**Escherichia coli prkB (Probable phosphoribulokinase)**

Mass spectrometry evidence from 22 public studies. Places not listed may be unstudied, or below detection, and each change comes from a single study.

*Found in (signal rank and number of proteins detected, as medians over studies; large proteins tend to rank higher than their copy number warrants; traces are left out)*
  biofilm  no. 980 of 2400 (1 study)
  cultured cells  no. 1200 of 2200 (17 studies, middle half 1100 to 1400)

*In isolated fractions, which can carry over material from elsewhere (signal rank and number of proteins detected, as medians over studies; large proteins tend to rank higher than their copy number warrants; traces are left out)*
  cultured cells, soluble high molecular weight fraction  no. 480 of 1800 (1 study)

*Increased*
  evolved K4Me1 vs K4e parental strain — engineered formatotrophic Escherichia coli K4 strains — 9.7-fold (n=3)

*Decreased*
  90 min outgrowth vs stationary phase (0 min) — Escherichia coli K-12 cells growing in LB — 3.1-fold (n=2)
  nitroxoline-resistant mutant M7 vs wild type — Escherichia coli ATCC 25922 grown to early stationary phase in Mueller-Hinton broth — 1.5-fold (n=4)
  glucose plus casamino acids vs glucose only, wild type — Escherichia coli BW25113 cells grown in M9 minimal medium — 1.9-fold (n=3)
  glucose plus casamino acids vs glucose only, argR deletion — Escherichia coli BW25113 cells grown in M9 minimal medium — 1.5-fold (n=3)

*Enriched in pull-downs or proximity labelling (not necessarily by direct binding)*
  Resc4 pull-down vs column without bait — soluble lysate of Escherichia coli on Ni-NTA columns — quantified only in Resc4 bait (n=2)